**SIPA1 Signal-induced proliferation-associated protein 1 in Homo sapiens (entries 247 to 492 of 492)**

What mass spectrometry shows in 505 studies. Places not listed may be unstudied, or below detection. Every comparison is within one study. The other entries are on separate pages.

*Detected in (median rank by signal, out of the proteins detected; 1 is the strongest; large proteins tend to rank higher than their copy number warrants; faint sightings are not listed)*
• metastatic pancreatic ductal adenocarcinoma tumor; rank 3800 of 7000 (1 study)
• HFFF2 cells (Homo sapiens with Human betaherpesvirus 5); rank 3800 of 6800 (1 study)
• pancreatic tumor; rank 4100 of 8200 (2 studies)
• synovial membrane; rank 3900 of 7000 (1 study)
• luminal progenitor cells; rank 3500 of 5800 (1 study)
• BLM cells; rank 4100 of 7700 (1 study)
• A431 cells; rank 4100 of 7900 (1 study)
• RC-K8 cells; rank 4100 of 7800 (1 study)
• oral squamous cell carcinoma; rank 3200 of 4600 (1 study)
• LS180 cells; rank 4900 of 11000 (1 study)
• H1299 cells; rank 4100 of 7500 (2 studies, 3300 to 4900)
• renal proximal tubular epithelial cells (Homo sapiens with BK polyomavirus); rank 4100 of 7500 (1 study)
• pancreatic neuroendocrine neoplasm; rank 4000 of 7000 (1 study)
• PC-3 cells; rank 4200 of 7500 (4 studies, 2300 to 5300)
• HEK293 Flp-In cells; rank 4400 of 8400 (1 study)
• A549 cells; rank 4300 of 8000 (8 studies, middle half 3600 to 5300)
• T47D cells; rank 4000 of 6900 (1 study)
• HFFF-TERT fibroblasts (Homo sapiens with human cytomegalovirus); rank 3700 of 5800 (1 study)
• HFFF-TERT fibroblasts (Homo sapiens with Human betaherpesvirus 5); rank 4300 of 7800 (1 study)
• kidney; rank 3900 of 6400 (1 study)
• U-87 MG cells; rank 4300 of 7900 (2 studies, 4300 to 4400)
• SK-MEL-2 cells; rank 4000 of 6600 (1 study)
• Hs 578T cells; rank 3700 of 5600 (2 studies, 3400 to 3900)
• GSC456 glioblastoma stem cells; rank 4100 of 7000 (1 study)
• Flp-In 293 cells; rank 4300 of 7700 (1 study)
• astrocytes (Homo sapiens with Severe acute respiratory syndrome coronavirus 2); rank 3700 of 5600 (1 study)
• lentoid bodies; rank 4700 of 8700 (1 study)
• astrocytes (Homo sapiens with Human immunodeficiency virus 1 with Severe acute respiratory syndrome coronavirus 2); rank 3800 of 5600 (1 study)
• K029A cells; rank 4000 of 6300 (1 study)
• Huh7 cells; rank 4800 of 9000 (4 studies, 4000 to 6700)
• thoracic aorta; rank 4200 of 6800 (1 study)
• 2-cell embryo; rank 4000 of 6100 (1 study)
• KM12 cells; rank 4200 of 6700 (1 study)
• Calu-3 cells (Homo sapiens with Severe acute respiratory syndrome coronavirus 2); rank 4500 of 7400 (1 study)
• OV81.2 cells; rank 4400 of 7200 (1 study)
• HAP1 cells; rank 4500 of 7600 (5 studies, 3400 to 6400)
• SK-MEL-147 cells; rank 4700 of 8000 (1 study)
• H460 cells; rank 4200 of 6500 (1 study)
• HT-29 cells; rank 4800 of 8300 (4 studies, 3600 to 5800)
• SH-SY5Y cells; rank 4800 of 8600 (8 studies, middle half 3600 to 5300)
• A549 cells (Homo sapiens with Influenza A virus); rank 4500 of 7300 (2 studies, 2800 to 6200)
• SKOV3-IP1 cells; rank 4200 of 6300 (1 study)
• renal proximal tubular epithelial cells; rank 4600 of 7500 (1 study)
• MFM223 and MDA-MB-231 cells; rank 4400 of 6900 (1 study)
• JJN-3 cells; rank 4900 of 8400 (1 study)
• SK-MEL-28 cells; rank 5500 of 11000 (1 study)
• iPSC-derived cardiomyocytes; rank 5000 of 8800 (2 studies, 3400 to 6600)
• induced pluripotent stem cells; rank 4700 of 7600 (4 studies, 3200 to 4900)
• mesangial cells; rank 4400 of 6800 (1 study)
• HepG2 cells; rank 4900 of 8200 (5 studies, 2700 to 5500)
• N/TERT-1 keratinocytes; rank 4500 of 6900 (1 study)
• NCI-H1975 cells; rank 4800 of 7900 (1 study)
• VL-17A cells; rank 4200 of 6100 (1 study)
• A549 cells (Homo sapiens with Simian adenovirus Y25 with Severe acute respiratory syndrome coronavirus 2); rank 4400 of 6400 (1 study)
• OECM-1 cells; rank 4600 of 6700 (1 study)
• IMR-90 cells; rank 5000 of 7500 (1 study)
• iPSC-derived astrocytes (Homo sapiens with JC polyomavirus); rank 5000 of 7600 (1 study)
• T-REx-293 cells; rank 5500 of 8900 (1 study)
• cultured cancer cells; rank 5300 of 8300 (1 study)
• giant cell tumor of bone cells; rank 4900 of 7000 (1 study)
• HaCaT cells; rank 5600 of 9000 (2 studies, 5500 to 5600)
• RKO cells; rank 5100 of 7400 (1 study)
• medulloblastoma; rank 5400 of 8200 (1 study)
• medulloblastoma tumor; rank 5400 of 8300 (1 study)
• Flp-In T-REx 293 cells; rank 5500 of 8300 (1 study)
• MDA-MB-468 cells; rank 6300 of 11000 (1 study)
• embryonic stem cells; rank 6000 of 9300 (2 studies, 5600 to 6400)
• KCNR cells; rank 5900 of 8700 (1 study)
• Mast97 cells; rank 6100 of 8700 (1 study)
• Merkel cell carcinoma xenograft tumor (Homo sapiens with Mus musculus); rank 6900 of 11000 (1 study)

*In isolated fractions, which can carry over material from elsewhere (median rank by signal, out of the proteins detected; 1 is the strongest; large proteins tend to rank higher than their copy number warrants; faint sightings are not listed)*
• SW480 cells, culture medium; rank 310 of 5100 (1 study)
• foreskin fibroblasts, cytoplasm; rank 370 of 5900 (1 study)
• REH cells, nucleus; rank 270 of 1400 (1 study)
• HL-60 cells, nucleus; rank 270 of 1300 (1 study)
• U2OS cells, nucleus; rank 360 of 1600 (1 study)
• foreskin fibroblasts, nucleus; rank 670 of 4500 (1 study)
• U2OS cells, chromatin; rank 610 of 3600 (2 studies, 58 to 1200)
• Jurkat cells, extracellular vesicles; rank 1200 of 4600 (1 study)
• A549 cells, early endosomes (Homo sapiens with Influenza A virus); rank 1600 of 7400 (1 study)
• cerebral cortex, microvessels; rank 1700 of 6100 (1 study)

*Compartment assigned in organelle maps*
• cytosol, including cytoskeleton; HCC827 cells, U251 cells
• plasma membrane (UniProt gives nucleus and cytoplasm); THP-1 cells

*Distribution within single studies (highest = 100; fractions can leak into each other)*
• haematopoietic and lymphoid cancer cell lines 100, pleura cancer cell lines 82, upper aerodigestive tract cancer cell lines 65, pancreas cancer cell lines 59, down to large intestine cancer cell lines 29
• HCC1187 cells 100, BT-549 cells 80, SK-BR-3 cells 80, HCC70 cells 69, down to LCC2 cells 38
• HCC1937 cells 100, BT-549 cells 75, MDA-MB-231 cells 73, SUM185PE cells 71, down to HCC1599 cells 46
• Kupffer cells 100, liver sinusoidal endothelial cells 83, hepatic stellate cells 8
• RS4;11 cells 100, KG-1 cells 75, ME-1 cells 70, OCI-AML5 cells 63, down to SIG-M5 cells 5
• SK-MEL-1 cells 100, SH-4 cells 53, SK-MEL-3 cells 50, RPMI-7951 cells 31, down to A375 cells 30
• COG-LL-394h cells 100, COG-LL-355h cells 84, TALL-104 cells 82, 380 cells 82, down to MOLT-4 cells 27
• COR-L24 cells 100, SU.86.86 cells 26, KYSE-270 cells 10, TT cells 1
• HUVEC 100, iPSC-derived endothelial cells 74, induced pluripotent stem cells 11
• Jurkat cells 100, SK-N-AS cells 72, HEK293T cells 60, CAL-33 cells 26
• stromal vascular fraction 100, white adipose tissue 62, adipocytes 24
• U2OS cells 100, HCT116 cells 69, RPE1 cells 51, HEK293T cells 43
• PH5CH hepatocytes 100, HLF cells 89, Hep3B cells 87, SNU-387 cells 84, down to HepG2 cells 32
• NCI-H2030 cells 100, K562 cells 81, Jurkat cells 43, SK-MEL-2 cells 40, down to NCI-H1975 cells 24
• AsPC-1 cells 100, SW1990 cells 84, PANC-1 cells 50, HPAC cells 11, down to Panc 10.05 cells 4
• PH5CH cells 100, HLF cells 90, Hep3B cells 88, SNU-387 cells 84, down to HepG2 cells 33
• astrocytes 100, GIN28 cells 41, GIN8 cells 41, GIN31 cells 32
• astrocytes membranes 100, GIN28 cells membranes 76, GIN8 cells membranes 72, GIN31 cells membranes 34
• NOMO-1 cells 100, MOLM-16 cells 71, K562 cells 47
• MCF10A cells 100, MDA-MB-231 cells 59, BT-549 cells 36

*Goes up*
• chromatin fraction of human BLaER1 cells | 24 h after induction vs uninduced, both DMSO vehicle | 1.5-fold (n=3)
• brain microvessels isolated from post-mortem human cortex | development group (neonates and infants) vs children and adults | 1.9-fold (n=10)
• differentiated epithelial cells of human colon organoids grown in vitro vs stem cells of human colon organoids grown in vitro | differentiated cells vs stem cells | 1.6-fold (n=3)
• synaptosomes from postmortem human frontal cortex | C9ORF72 frontotemporal dementia vs control | 1.8-fold (n=10)
• patient-derived GNS166 glioma stem cells cultured as adherent neural stem cell cultures | 5 µM FRB56 vs untreated | 1.5-fold (n=4)
• human HEK293T cells | DMAC1 knockout vs wild type | 1.5-fold (n=3)
• human HEK293T cells | NDUFA8 knockout vs wild type | 1.6-fold (n=3)
• intestinal biopsies (ileum or colon) from newly diagnosed, treatment-naive patients and healthy controls | Crohn's disease vs healthy control | 1.7-fold (n=67)
• human iPSC-derived endothelial cells vs human induced pluripotent stem cells | iPSC-derived endothelial cells (day 21) vs undifferentiated iPSCs | 4.9-fold (n=3)
• human KOLF2.1J iPSCs differentiated into neurons in culture | day 7 of neuronal differentiation vs undifferentiated iPSCs | 5.2-fold (n=5)
• human KOLF2.1J iPSCs differentiated into neurons in culture | day 10 of neuronal differentiation vs undifferentiated iPSCs | 6.3-fold (n=5)
• human KOLF2.1J iPSCs differentiated into neurons in culture | day 14 of neuronal differentiation vs undifferentiated iPSCs | 6.6-fold (n=5)
• human KOLF2.1J iPSCs differentiated into neurons in culture | day 21 of neuronal differentiation vs undifferentiated iPSCs | 2.6-fold (n=5)
• human K029A melanoma cells | chronic BRAF-inhibitor resistant vs parental, both DMSO-treated | 1.4-fold (n=3)
• human KM-12 colorectal cancer cells | 100 nM CG-428 (2 h) vs DMSO | 1.5-fold (n=3)
• human MCF10A cells | TGF-β1 (10 days) vs untreated | 1.3-fold (n=2)
• human MDA-MB-231 breast cancer cells | palbociclib (7 days) vs DMSO, in serum-containing medium | 1.4-fold (n=2)
• human high-grade serous ovarian cancer cells | BCL2 inhibitor (72 h) vs DMSO | 5.1-fold (n=3)
• human high-grade serous ovarian cancer cells | MEK inhibitor (72 h) vs DMSO | 3.2-fold (n=3)
• human PaTu-8902 pancreatic cancer cells | 500 nM brequinar (24 h) vs DMSO | 1.3-fold (n=3)
• human PaTu-8902 pancreatic cancer cells | 5 uM brequinar (24 h) vs DMSO | 1.8-fold (n=3)
• human PaTu-8902 pancreatic cancer cells | 500 nM brequinar (7 days) vs DMSO | 1.3-fold (n=3)
• human RPE1 cells arrested in G1 with palbociclib | enlarged cells vs contact-inhibited cells, both in palbociclib for 6 days | 1.5-fold (n=3)
• human SH-SY5Y neuroblastoma cells | FT671 vs DMSO, undifferentiated | 1.9-fold (n=3)
• human SH-SY5Y neuroblastoma cells | retinoic acid in 10% FBS for 6 days vs undifferentiated | 3.2-fold (n=3)
• human SH-SY5Y neuroblastoma cells | retinoic acid then retinoic acid plus TPA in 10% FBS for 6 days vs undifferentiated | 2.1-fold (n=3)
• human SH-SY5Y neuroblastoma cells | retinoic acid in 3% FBS for 6 days vs undifferentiated | 2.2-fold (n=3)
• sonicate fluid from arthroplasty components removed at revision surgery from people | periprosthetic joint infection vs non-infectious arthroplasty failure | 3.8-fold (n=24)
• tissue-engineered human veins | reconditioning with whole blood vs decellularized | 1.3-fold (n=15)

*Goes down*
• human A375 melanoma cells | CR-1-31-B (10 nM, 36 h) vs DMSO | 2.3-fold (n=4)
• BRAF-inhibitor-resistant human A375R melanoma cells selected with PLX4032 | CR-1-31-B (10 nM, 36 h) vs DMSO | 1.8-fold (n=4)
• primary B cells isolated from human peripheral blood and cultured | EBV infection (2 days) vs uninfected | 1.3-fold (n=3)
• primary B cells isolated from human peripheral blood and cultured | EBV infection (4 days) vs uninfected | 1.7-fold (n=3)
• primary B cells isolated from human peripheral blood and cultured | EBV infection (7 days) vs uninfected | 2.2-fold (n=3)
• primary B cells isolated from human peripheral blood and cultured | EBV infection (14 days) vs uninfected | 2.5-fold (n=3)
• primary B cells isolated from human peripheral blood and cultured | EBV infection (28 days) vs uninfected | 2.2-fold (n=3)
• human BT-549 breast cancer cells vs human MCF-10A breast epithelial cells | BT-549 triple-negative breast cancer cells vs non-tumorigenic MCF-10A cells | 2.7-fold (n=9)
• 10-week cortical organoids differentiated from human induced pluripotent stem cells vs human induced pluripotent stem cells (UCLiOO017-A-1 line) | cortical organoids (IDMA medium) vs undifferentiated iPSCs | quantified only in iPSC (n=3)
• adipocytes differentiated in culture from stromal vascular fraction cells of human subcutaneous adipose tissue | rosiglitazone vs solvent control | 2-fold (n=7)
• embryoid bodies differentiated from human hi12 iPSCs vs human hi12 induced pluripotent stem cells | embryoid bodies vs iPSCs | 1.4-fold (n=3)
• embryoid bodies differentiated from human HS980 embryonic stem cells vs human HS980 embryonic stem cells | embryoid body differentiation vs undifferentiated stem cells | 1.3-fold (n=3)
• pan-cytokeratin-positive keratinocytes laser-microdissected from FFPE skin biopsies of people | toxic epidermal necrolysis vs healthy skin | 1.8-fold (n=5)
• human HEK293T cells | chronic heat stress 39 °C for 1 day vs 37 °C, wild type | 1.7-fold (n=3)
• human HEK293T cells | chronic heat stress 39 °C for 1 day vs 37 °C, Hsp90α knockout | 1.5-fold (n=3)
• human HEK293T cells | cysteine-free medium vs complete medium (24 h) | 1.5-fold (n=4)
• human HFF-1 foreskin fibroblasts | HCMV infection (72 h) vs mock, in wild-type cells | 1.7-fold (n=4)
• proliferative early-passage human IMR90 lung fibroblasts | DMAG-17 (3 days) vs untreated | 1.5-fold (n=3)
• human iPSC-derived cells carrying doxycycline-inducible NGN2, cultured feeder-free | day 7 of neuronal induction vs undifferentiated iPSCs | 1.6-fold (n=3)
• laser-microdissected inner epidermis (excluding stratum corneum) of human skin biopsies | lesional psoriasis skin vs healthy control skin | 2.4-fold (n=8)
• human Ff-I01 iPSCs differentiated into hepatocyte-like cells in 2D culture | day 7 of differentiation vs day 0 iPSCs | 1.5-fold (n=3)
• human Ff-I01 iPSCs differentiated into hepatocyte-like cells in 2D culture | day 9 of differentiation vs day 0 iPSCs | 1.6-fold (n=3)
• human Ff-I01 iPSCs differentiated into hepatocyte-like cells in 2D culture | day 11 of differentiation vs day 0 iPSCs | 2.4-fold (n=3)
• human Ff-I01 iPSCs differentiated into hepatocyte-like cells in 2D culture | day 13 of differentiation vs day 0 iPSCs | 2.3-fold (n=3)
• human JeKo-1 mantle cell lymphoma cells with CRISPR activation | CTL019 CAR-T cells (3 days) vs no CAR-T cells, non-targeting control | 1.6-fold (n=3)
• lysosomes isolated by Lyso-IP from human K562 CRISPRi cells (total lysosomal extract) | ATP6V1E1 knockdown vs non-targeting control | 2.8-fold (n=3)
• human LM3 hepatocellular carcinoma cells | MALAT1 knockdown vs negative control | 1.6-fold (n=3)
• human LNCaP cells | compound T (48 h) vs DMSO | 1.8-fold (n=3)
• monocyte-derived myeloid cells from healthy human blood donors vs monocytes from healthy human blood donors | M2 macrophages vs monocytes | 2-fold (n=3)
• human MCF7 breast cancer cells | STARD7 shRNA knockdown vs control shRNA | 1.8-fold (n=3)
• human MDA-MB-231 breast cancer cells vs human MCF-10A breast epithelial cells | MDA-MB-231 triple-negative breast cancer cells vs non-tumorigenic MCF-10A cells | 1.7-fold (n=9)
• extracellular vesicles secreted by human MOLM-14 acute myeloid leukemia cells | 100 nM crenolanib vs DMSO control | 2.1-fold (n=3)
• extracellular vesicles secreted by human MOLM-14 acute myeloid leukemia cells | 10 nM crenolanib plus 50 nM HPI-1 vs DMSO control | 2.1-fold (n=3)
• laser-microdissected cells from formalin-fixed prostate tissue of a patient with signet ring cell carcinoma | signet ring carcinoma cells vs non-cancerous epithelial cells | 1.7-fold (n=3)
• in vitro differentiated human SGBS adipocytes | 10 µM TCBPS vs DMSO (8 days) | 2.1-fold (n=4)
• human SKBR3 cells | 10-fold excess cysteine vs complete medium (24 h) | 1.8-fold (n=3)
• human SK-MEL-2 melanoma cells | CDS2 knockout vs control sgRNA | 1.5-fold (n=4)
• human U-2 OS osteosarcoma cells | CPSF6 knockdown vs non-silencing control, both at 39 °C | quantified only in control 39 °C (n=4)
• human UM-Chor1 chordoma cells expressing Cas9 | TBXT-inhibiting DARPin D4 vs control DARPin E3_5, both with non-targeting sgRNA | 1.7-fold (n=3)
• human UM-Chor1 chordoma cells expressing Cas9 | TBXT-inhibiting DARPin D4 vs control DARPin E3_5, both with IGFBP3 knockout | 1.9-fold (n=3)

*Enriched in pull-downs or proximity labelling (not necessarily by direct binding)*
• streptavidin bead pull-downs from lysates of differentiated human KM571 muscle cells | 2'MOE phosphorothioate SSO pull-down vs beads alone | 4.7-fold (n=3)
• streptavidin bead pull-downs from lysates of differentiated human KM571 muscle cells | tcDNA TSB-C1 pull-down vs beads alone | 5.3-fold (n=3)
• streptavidin bead pull-downs from lysates of differentiated human KM571 muscle cells | tcDNA TSB-T3 pull-down vs beads alone | 4.6-fold (n=3)
• pull-downs with recombinant K57A-Rlig1 from lysates of human HEK293 Rlig1-knockout cells vs pull-downs with beads alone from lysates of human HEK293 Rlig1-knockout cells | K57A-Rlig1 pull-down vs bead control, unstressed cells | quantified only in K57A-Rlig1 (n=3)
• anti-GFP pull-downs from human HEK293T cells transfected with GFP constructs | BBS6-GFP pull-down vs GFP alone | quantified only in BBS6 bait (n=4)
• RNA-binding protein pull-downs from human Jurkat T cells co-incubated with EVs from RBE cells | EV RNA-tagged pull-down vs control, 5 h co-incubation | 6.3-fold (n=3)
• anti-MFN2 immunoprecipitations from human MShef11 embryonic stem cells vs anti-IgG control immunoprecipitations from human MShef11 embryonic stem cells | MFN2 pull-down vs IgG control pull-down, in wild-type cells | 4.1-fold (n=3)

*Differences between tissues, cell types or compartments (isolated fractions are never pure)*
• Homo sapiens A549 cells | late vs early endosomes, infected without amphotericin B | 3.1-fold lower (n=3)
• Homo sapiens | primary adipocytes vs stromal vascular fraction | 4.2-fold lower (n=7)
• archival FFPE triple-negative breast cancer tissue, laser-microdissected cellular neighborhoods | immune-enriched vs tumor-enriched cellular neighborhood | 2.7-fold higher (n=4)
• Homo sapiens CD4+ T cells | nucleus vs cytosol, resting cells | 2.4-fold higher (n=3)
• cortical brain tissue of healthy adult humans | isolated cerebral vessels vs bulk cortical tissue | 2.3-fold higher (n=4)
• human HEK293T cells expressing cleavable epitope-tagged REEP5 | microsomes vs cell lysate | 1.3-fold lower (n=3)
• Homo sapiens | HepG2 cells vs PH5CH hepatocytes | 2.8-fold lower (n=3)
• Homo sapiens | HUVECs vs iPSCs | 7.8-fold higher (n=3)
• human neural stem cells | nucleus vs cytosol | 1.7-fold higher (n=4)
• Homo sapiens | skull vs pelvis | 1.8-fold higher (n=15)
• Homo sapiens | whole adipose tissue vs stromal vascular fraction | 1.5-fold lower (n=7)

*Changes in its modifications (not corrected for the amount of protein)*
• S1036 phosphorylation (Q96FS4): human RPE1 epithelial cells | DYRK1B-SFB overexpression (doxycycline, 36 h) vs DYRK1B control line | 1.5-fold higher (n=2)
• S1036 phosphorylation (Q96FS4): CMAS knockout THP-1 macrophages stimulated with LPS | lipid-tethered Siglec-9 glycopolypeptide vs vehicle, both with LPS for 5 min | 1.4-fold higher (n=3)
• S314 phosphorylation (Q96FS4): human PANC-1 pancreatic carcinoma cells | vvDD-IL2 vaccinia virus infection vs mock | 1.7-fold lower (n=4)
• S53 phosphorylation (Q96FS4): differentiated human SGBS adipocytes at day 12 | 2 µM rosiglitazone vs solvent control | 2-fold lower (n=4)
• S53 phosphorylation (Q96FS4): differentiated human SGBS adipocytes at day 12 vs human SGBS preadipocytes | differentiated adipocytes (solvent) vs preadipocytes | 1.8-fold lower (n=4)
• S55 phosphorylation (Q96FS4): human cardiac myocytes (HCM) in culture | 10% serum (10 min) vs untreated | 1.6-fold higher (n=4)
• S55 phosphorylation (Q96FS4): human HaCaT cells | 10% serum (10 min) vs untreated | 1.5-fold higher (n=4)
• S55 phosphorylation (Q96FS4): human HEK293 cells | 14H SGK inhibitor vs DMSO, both with IGF1 | 1.4-fold lower (n=3)
• S55 phosphorylation (Q96FS4): human hepatocellular carcinoma cells, phosphopeptide-enriched | glucagon vs vehicle | 2.9-fold higher (n=4)
• S55 phosphorylation (Q96FS4): human OVCAR5 ovarian cancer cells | cisplatin for 24 h vs untreated, V5-CT45 cells | 3-fold higher (n=4)
• S55 phosphorylation (Q96FS4): human RPE-1 retinal pigment epithelial cells | kinase-dead DYRK1A(K188R)-SFB vs wild-type DYRK1A-SFB overexpression | 1.3-fold lower (n=4)
• S55 phosphorylation (Q96FS4): differentiated human SGBS adipocytes at day 12 | 2 µM rosiglitazone vs solvent control | 2.5-fold lower (n=4)
• S55 phosphorylation (Q96FS4): differentiated human SGBS adipocytes at day 12 vs human SGBS preadipocytes | differentiated adipocytes (solvent) vs preadipocytes | 1.9-fold lower (n=4)
• S55 phosphorylation (Q96FS4): human pluripotent stem cells differentiating into cerebral organoids | 4 days vs 0 min of differentiation | 1.9-fold higher (n=4)
• S55 phosphorylation (Q96FS4): human pluripotent stem cells differentiating into cerebral organoids | 8 days vs 0 min of differentiation | 1.7-fold higher (n=4)
• S67 phosphorylation (Q96FS4): human primary CD8+ T cells | prostaglandin E2 vs untreated | 3.3-fold lower (n=5)
• S67 phosphorylation (Q96FS4): human HEK293 cells | 14H SGK inhibitor vs DMSO, both with IGF1 | 1.7-fold lower (n=3)
• S67 phosphorylation (Q96FS4): human ML-1 cells | 10% serum (10 min) vs untreated | 13-fold lower (n=4)
• S67 phosphorylation (Q96FS4): human skin-derived mast cells cultured from skin | SCF (8 min) vs untreated | 3.5-fold lower (n=3)
• S74 phosphorylation (Q96FS4): human BL-2 Burkitt lymphoma cells | 30 min anti-IgM stimulation vs unstimulated, both with DMSO solvent | 1.9-fold higher (n=2)
• S74 phosphorylation (Q96FS4): human cardiac myocytes (HCM) in culture | 10% serum (10 min) vs untreated | 3-fold higher (n=4)
• S74 phosphorylation (Q96FS4): human primary CD8+ T cells | prostaglandin E2 vs untreated | 2.7-fold higher (n=5)
• S74 phosphorylation (Q96FS4): human NCI-H358 lung cancer cells | MRTX1257 (24 h) vs DMSO | 1.4-fold lower (n=4)
• S74 phosphorylation (Q96FS4): human Jurkat T cells | activation for 18 h vs unstimulated | 1.9-fold lower (n=3)
• S74 phosphorylation (Q96FS4): human PANC-1 pancreatic carcinoma cells | vvDD-IL2 vaccinia virus infection vs mock | 2.2-fold higher (n=4)
• S74 phosphorylation (Q96FS4): differentiated human SGBS adipocytes at day 12 | 2 µM rosiglitazone vs solvent control | 3.9-fold lower (n=4)
• S74 phosphorylation (Q96FS4): human skin-derived mast cells cultured from skin | SCF (30 min) vs untreated | 3.1-fold higher (n=3)
• S74 phosphorylation (Q96FS4): human skin-derived mast cells cultured from foreskin tissue | SCF (30 min) vs untreated | 3.1-fold higher (n=3)
• S74 phosphorylation (Q96FS4): human pluripotent stem cells differentiating into cerebral organoids | 8 days vs 0 min of differentiation | 1.7-fold higher (n=4)
• S74 phosphorylation (Q96FS4): human SW-480 colorectal adenocarcinoma cells | LB-100 (4 µM, 12 h) vs untreated | 1.7-fold higher (n=4)
• S79 phosphorylation (Q96FS4): human PANC-1 pancreatic carcinoma cells | vvDD-IL2 vaccinia virus infection vs mock | 2.1-fold higher (n=4)
• S817 phosphorylation (Q96FS4): human OVCAR5 ovarian cancer cells | cisplatin for 24 h vs untreated, V5 control cells | 1.9-fold lower (n=4)
• S817 phosphorylation (Q96FS4): human RPE-1 retinal pigment epithelial cells | DYRK1A(WT)-SFB overexpression vs parental | 1.7-fold lower (n=4)
• S837 phosphorylation (Q96FS4): washed blood platelets from healthy adult volunteers | CRP-XL (10 µg/ml, 5 min) vs resting | 1.4-fold higher (n=5)
• S837 phosphorylation (Q96FS4): human foreskin fibroblast HFF-1 cells | monkeypox virus infection (12 h) vs mock | 1.8-fold higher (n=5)
• S837 phosphorylation (Q96FS4): human foreskin fibroblast HFF-1 cells | monkeypox virus infection (24 h) vs mock | 2.9-fold higher (n=5)
• S837 phosphorylation (Q96FS4): human OVCAR5 ovarian cancer cells | cisplatin for 24 h vs untreated, V5 control cells | quantified only in V5 untreated (n=4)
• S839 phosphorylation (Q96FS4): human BL-2 Burkitt lymphoma cells | 30 min anti-IgM stimulation vs unstimulated, both with DMSO solvent | 1.6-fold higher (n=2)
• S839 phosphorylation (Q96FS4): human cardiac myocytes (HCM) in culture | 10% serum (10 min) vs untreated | 2.8-fold higher (n=4)
• S839 phosphorylation (Q96FS4): human NCI-H358 lung cancer cells | MRTX1257 (24 h) vs DMSO | 1.6-fold lower (n=4)
• S839 phosphorylation (Q96FS4): human foreskin fibroblast HFF-1 cells | monkeypox virus infection (12 h) vs mock | 1.8-fold higher (n=5)
• S839 phosphorylation (Q96FS4): human foreskin fibroblast HFF-1 cells | monkeypox virus infection (24 h) vs mock | 2.9-fold higher (n=5)
• S839 phosphorylation (Q96FS4): human OVCAR5 ovarian cancer cells | cisplatin for 24 h vs untreated, V5-CT45 cells | 2.2-fold lower (n=4)
• S839 phosphorylation (Q96FS4): human retinal pigment epithelial cells | okadaic acid vs untreated | 1.5-fold lower (n=3)
• S839 phosphorylation (Q96FS4): differentiated human SGBS adipocytes at day 12 | 2 µM rosiglitazone vs solvent control | 1.7-fold lower (n=4)
• S839 phosphorylation (Q96FS4): differentiated human SGBS adipocytes at day 12 vs human SGBS preadipocytes | differentiated adipocytes (solvent) vs preadipocytes | 3.8-fold lower (n=4)
• S884 phosphorylation (Q96FS4): human PANC-1 pancreatic carcinoma cells | vvDD-IL2 vaccinia virus infection vs mock | 1.4-fold lower (n=4)
• S908 phosphorylation (Q96FS4): human cardiac myocytes (HCM) in culture | 10% serum (10 min) vs untreated | 3.5-fold higher (n=4)
• S908 phosphorylation (Q96FS4): human ML-1 cells | 10% serum (10 min) vs untreated | 8.9-fold higher (n=4)
• S908 phosphorylation (Q96FS4): human PANC-1 pancreatic carcinoma cells | vvDD-IL2 vaccinia virus infection vs mock | 1.3-fold higher (n=4)
• S912 phosphorylation (Q96FS4): human BL-2 Burkitt lymphoma cells | 30 min anti-IgM stimulation vs unstimulated, both with DMSO solvent | 3.5-fold higher (n=2)
• S912 phosphorylation (Q96FS4): human cardiac myocytes (HCM) in culture | 10% serum (10 min) vs untreated | 2.6-fold higher (n=4)
• S912 phosphorylation (Q96FS4): human ML-1 cells | 10% serum (10 min) vs untreated | 8.7-fold higher (n=4)
• T1038 phosphorylation (Q96FS4): human RPE-1 retinal pigment epithelial cells | DYRK1A(WT)-SFB overexpression vs parental | 2-fold higher (n=4)
• T1038 phosphorylation (Q96FS4): human RPE-1 retinal pigment epithelial cells | kinase-dead DYRK1A(K188R)-SFB vs wild-type DYRK1A-SFB overexpression | 2.3-fold lower (n=4)
• T64 phosphorylation (Q96FS4): human HEK293 cells | 14H SGK inhibitor vs DMSO, both with IGF1 | 1.8-fold lower (n=3)
• T962 phosphorylation (Q96FS4): human SU-DHL-4 cells | additional 10% serum (10 min) vs untreated | 1.9-fold lower (n=4)